**Schizosaccharomyces pombe sec21 (Probable coatomer subunit gamma) [P87140]**

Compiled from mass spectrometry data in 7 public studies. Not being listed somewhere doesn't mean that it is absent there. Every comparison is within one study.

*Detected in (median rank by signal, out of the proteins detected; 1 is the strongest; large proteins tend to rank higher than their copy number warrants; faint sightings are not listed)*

  cultured cells: #380 of 1800 (4 studies, 230 to 470)

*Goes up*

  culture medium of Schizosaccharomyces pombe cells grown in defined synthetic medium for 12 h; phosphate starvation for 12 h vs phosphate-replete medium: 2.5-fold (n=3)

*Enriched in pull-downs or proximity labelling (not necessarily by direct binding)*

  anti-GFP pull-downs from fission yeast cells; Hap2-GFP pull-down vs untagged control: 5.6-fold (n=3)
  anti-GFP pull-downs from Schizosaccharomyces pombe cells; Epe1-GFP pull-down vs untagged control: 4.9-fold (n=3)